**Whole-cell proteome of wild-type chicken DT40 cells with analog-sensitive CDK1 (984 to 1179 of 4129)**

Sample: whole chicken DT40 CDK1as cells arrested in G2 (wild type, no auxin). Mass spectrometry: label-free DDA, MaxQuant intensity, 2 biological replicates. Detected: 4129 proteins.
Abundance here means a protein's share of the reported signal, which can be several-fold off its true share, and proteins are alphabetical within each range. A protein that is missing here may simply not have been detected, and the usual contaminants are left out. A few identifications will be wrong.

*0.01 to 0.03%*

| gene name | description |
| --- | --- |
| A0A8V0X4N2 | Eukaryotic translation initiation factor 3 subunit C N-terminal domain-containing protein |
| A0A8V0XAG1 | GYF domain-containing protein |
| A0A8V0ZTG3 | Death domain-containing protein |
| ACAA2 | Acetyl-CoA acyltransferase 2 |
| ACADL | Long-chain specific acyl-CoA dehydrogenase, mitochondrial |
| ACIN1 | SAP domain-containing protein |
| ACSS1A | Acetyl-coenzyme A synthetase |
| ALPL | Alkaline phosphatase, tissue-nonspecific isozyme |
| ARFGAP2 | ADP-ribosylation factor GTPase-activating protein 2 |
| ARHGAP15 | Rho GTPase-activating protein 15 |
| ATP5F1AW | ATP synthase subunit alpha |
| ATXN2 | Ataxin 2 |
| BID | BH3-interacting domain death agonist |
| CBR3 | carbonyl reductase (NADPH) |
| CHMP4B | Charged multivesicular body protein 4b |
| CMSS1 | Cms1 ribosomal small subunit homolog (yeast) |
| CNOT9 | CCR4-NOT transcription complex subunit 9 |
| CRIP1 | Cysteine rich protein 1 |
| CUL3 | Cullin 3 |
| DDI2 | Uncharacterized protein |
| DDX24 | ATP-dependent RNA helicase |
| DDX27 | RNA helicase |
| DHCR24 | 24-dehydrocholesterol reductase |
| DHFR | Dihydrofolate reductase |
| DHX38 | RNA helicase |
| DNAJA1 | DnaJ homolog subfamily A member 1 |
| DNAJA3 | DnaJ heat shock protein family (Hsp40) member A3 |
| DNAJC11 | DnaJ heat shock protein family (Hsp40) member C11 |
| DNMT1 | DNA (cytosine-5)-methyltransferase 1 |
| DOK2 | Docking protein 2 |
| DPM1 | Dolichol-phosphate mannosyltransferase subunit 1 |
| EIF2B1 | Translation initiation factor eIF-2B subunit alpha |
| EIF3J | Eukaryotic translation initiation factor 3 subunit J |
| ELAC2 | Zinc phosphodiesterase ELAC protein 2 |
| EPS15 | Epidermal growth factor receptor pathway substrate 15 |
| ESD | S-formylglutathione hydrolase |
| ESYT1 | Extended synaptotagmin 1 |
| FAM179B | Pre-mRNA processing factor 39 |
| FANCD2 | Fanconi anemia complementation group D2 |
| FANCI | Fanconi anemia complementation group I |
| FTSJ3 | pre-rRNA 2'-O-ribose RNA methyltransferase FTSJ3 |
| FUBP1 | Far upstream element binding protein 1 |
| GALE | UDP-glucose 4-epimerase |
| GATAD2A | GATA zinc finger domain containing 2A |
| GATAD2B | GATA zinc finger domain containing 2B |
| GFM1 | Elongation factor G, mitochondrial |
| GMFB | Glia maturation factor beta |
| GNL3 | Guanine nucleotide-binding protein-like 3 |
| GPHN | Gephyrin |
| GPS1 | G protein pathway suppressor 1 |
| GRPEL1 | GrpE protein homolog |
| GSTO2 | Glutathione S-transferase omega |
| HMGCR | 3-hydroxy-3-methylglutaryl coenzyme A reductase |
| HNRNPC | RRM domain-containing protein |
| HSD17B12 | 3-ketoacyl-CoA reductase |
| IDE | Insulin degrading enzyme |
| IMP4 | IMP4 homolog, U3 small nucleolar ribonucleoprotein |
| IRF5 | Interferon regulatory factor 5 |
| ITGB1 | Integrin beta-1 |
| KCTD12B | BTB domain-containing protein |
| KIAA1429 | Vir like m6A methyltransferase associated |
| KIF2C | Kinesin-like protein |
| KIF5B | Kinesin-like protein |
| KPNA6 | Importin subunit alpha |
| LEMD2 | LEM domain nuclear envelope protein 2 |
| LIMD2 | LIM domain containing 2 |
| LMAN1L | Lectin, mannose binding 1 like |
| LOC107049485 | G protein nucleolar 3 like |
| LOC107049486 | N-terminal amino-acid N(alpha)-acetyltransferase NatA |
| LOC107049543 | Purine rich element binding protein B |
| LOC121108097 | RNA helicase |
| LOC420374 | Uncharacterized protein |
| LOC424014 | Methyltransferase type 11 domain-containing protein |
| LPXN | Leupaxin |
| LUC7L2 | LUC7 like 2, pre-mRNA splicing factor |
| MAPK3 | Mitogen-activated protein kinase 1 |
| MAPT | Microtubule-associated protein |
| MEMO1 | Protein MEMO1 |
| MOB3A | MOB kinase activator 3A |
| MRPL12 | Mitochondrial ribosomal protein L12 |
| MRPS22 | Mitochondrial ribosomal protein S22 |
| MRPS27 | Mitochondrial ribosomal protein S27 |
| MRPS30 | Mitochondrial ribosomal protein S30 |
| MRTO4 | Ribosome assembly factor mrt4 |
| NAA50 | N-alpha-acetyltransferase 50 |
| NAE1 | NEDD8-activating enzyme E1 regulatory subunit |
| NCAPD3 | Condensin-2 complex subunit D3 |
| NDUFA9 | NADH dehydrogenase [ubiquinone] 1 alpha subcomplex subunit 9, mitochondrial |
| NDUFS3 | NADH dehydrogenase [ubiquinone] iron-sulfur protein 3, mitochondrial |
| NDUFS7 | NADH dehydrogenase [ubiquinone] iron-sulfur protein 7, mitochondrial |
| NIFK | Nucleolar protein interacting with the FHA domain of MKI67 |
| NIPSNAP2 | Nipsnap homolog 2 |
| NUDCD1 | NudC domain-containing protein 1 |
| NUDCD3 | NudC domain containing 3 |
| NUP188 | Nucleoporin NUP188 |
| NUP214 | Nucleoporin 214 |
| NUP54 | Nucleoporin 54 |
| NUP85 | Nuclear pore complex protein Nup85 |
| NUP88 | Nucleoporin 88 |
| OGDH | 2-oxoglutarate dehydrogenase complex component E1 |
| P4HA1 | Prolyl 4-hydroxylase subunit alpha-1 |
| PAFAH1B2 | Platelet-activating factor acetylhydrolase IB subunit alpha2 |
| PAK2 | non-specific serine/threonine protein kinase |
| PBRM1 | Protein polybromo-1 |
| PGRMC2 | Progesterone receptor membrane component 2 |
| PITPNB | Phosphatidylinositol transfer protein beta isoform |
| PLAA | Phospholipase A2 activating protein |
| PLRG1 | Pleiotropic regulator 1 |
| PNO1 | RNA-binding protein PNO1 |
| POLR2E | DNA-directed RNA polymerase II subunit E |
| PPCS | Phosphopantothenoylcysteine synthetase |
| PPP1CB | Serine/threonine-protein phosphatase PP1-beta catalytic subunit |
| PPP1R7 | Protein phosphatase 1 regulatory subunit 7 |
| PPP2R2A | Serine/threonine-protein phosphatase 2A 55 kDa regulatory subunit B |
| PRPF4B | Serine/threonine-protein kinase PRP4 homolog |
| PUM1 | Pumilio homolog 1 |
| RAB1B | Ras-related protein Rab-1A |
| RAB21 | Ras-related protein Rab-21 |
| RAB5C | Ras-related protein Rab-5C |
| RAC2 | Ras-related C3 botulinum toxin substrate 2 (rho family, small GTP binding protein Rac2) |
| RAD21 | RAD21 cohesin complex component |
| RBM19 | RNA binding motif protein 19 |
| RCL1 | RNA terminal phosphate cyclase like 1 |
| RIF1 | Telomere-associated protein RIF1 |
| RPA3 | Replication protein A 14 kDa subunit |
| RRP9 | Ribosomal RNA processing 9, U3 small nucleolar RNA binding protein |
| SAE1 | SUMO1 activating enzyme subunit 1 |
| SAMHD1 | Deoxynucleoside triphosphate triphosphohydrolase SAMHD1 |
| SART3 | Spliceosome associated factor 3, U4/U6 recycling protein |
| SCFD1 | Sec1 family domain containing 1 |
| SEC24A | SEC24 homolog A, COPII coat complex component |
| SEPHS1 | Selenide, water dikinase 1 |
| SERHL | Serine hydrolase-like (pseudo |
| SLK | non-specific serine/threonine protein kinase |
| SMARCB1 | SWI/SNF-related matrix-associated actin-dependent regulator of chromatin subfamily B member 1 |
| SMPD4 | Sphingomyelin phosphodiesterase 4 |
| Spc24 |  |
| SQRDL | Sulfide quinone reductase-like (yeast) |
| SRM | Spermidine synthase |
| SSBP1 | Single stranded DNA binding protein 1 |
| STAG2 | Cohesin subunit SA |
| STAT3 | Signal transducer and activator of transcription 3 |
| SUMO2 | Small ubiquitin-related modifier 2 |
| TBL3 | Transducin beta like 3 |
| TCEB1 | Elongin-C |
| TCOF1 | Treacle ribosome biosis factor 1 |
| THOC1 | THO complex 1 |
| THOC5 | THO complex subunit 5 homolog |
| TMEM214 | Transmembrane protein 214 |
| TOMM34 | Mitochondrial import receptor subunit TOM34 |
| TPM4 | Tropomyosin alpha-4 chain |
| TXNRD3 | thioredoxin-disulfide reductase |
| UAP1 | UDP-N-acetylglucosamine pyrophosphorylase 1 |
| UBE3A | Ubiquitin-protein ligase E3A |
| UBE4A | Ubiquitin conjugation factor E4 A |
| UCHL3 | Ubiquitin carboxyl-terminal hydrolase |
| UNC45A | Unc-45 myosin chaperone A |
| UQCR10 | Complex III subunit 9 |
| UQCRB | Cytochrome b-c1 complex subunit 7 |
| USP4 | Ubiquitin carboxyl-terminal hydrolase |
| UTP14A | U3 small nucleolar RNA-associated protein 14 homolog A |
| UTP6 | UTP6, small subunit processome component |
| VTN | Vitronectin |
| WDR3 | WD repeat domain 3 |
| WDR36 | WD repeat domain 36 |

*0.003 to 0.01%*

| gene name | description |
| --- | --- |
| ARHGAP1 | Rho GTPase activating protein 1 |
| ATP6V1A | V-type proton ATPase catalytic subunit A |
| CHEK1 | Serine/threonine-protein kinase Chk1 |
| COPE | Coatomer subunit epsilon |
| DDX47 | RNA helicase |
| DECR1 | 2,4-dienoyl-CoA reductase 1 |
| DNAJC10 | DnaJ homolog subfamily C member 10 |
| ERGIC1 | Endoplasmic reticulum-Golgi intermediate compartment protein |
| ESPL1 | separase |
| FAM98A | Family with sequence similarity 98 member A |
| GSR | glutathione-disulfide reductase |
| HIP1R | Huntingtin interacting protein 1 related |
| KHDRBS1 | KH domain-containing, RNA-binding, signal transduction-associated protein 1 |
| LOC107050559 | Fructose-bisphosphate aldolase |
| LSG1 | Large subunit GTPase 1 homolog |
| LUZP1 | Leucine zipper protein 1 |
| NDUFA10 | NADH dehydrogenase [ubiquinone] 1 alpha subcomplex subunit 10, mitochondrial |
| NUP43 | Nucleoporin 43 |
| NXF1 | Nuclear RNA export factor 1 |
| OSTF1 | Osteoclast-stimulating factor 1 |
| PHF5A | PHD finger protein 5A |
| POLDIP2 | DNA polymerase delta interacting protein 2 |
| PREX1 | Phosphatidylinositol-3,4,5-trisphosphate dependent Rac exchange factor 1 |
| RBM12B | RNA binding motif protein 12B |
| SEC61B | Sec61 translocon beta subunit |
| SEC63 | SEC63 homolog, protein translocation regulator |
| SNX32 | Sorting nexin |
| STK4 | Serine/threonine-protein kinase 4 |
| TIAL1 | RRM domain-containing protein |
| TRIM7.2 | Tripartite motif containing 7.2 |
| UTP18 | UTP18 small subunit processome component |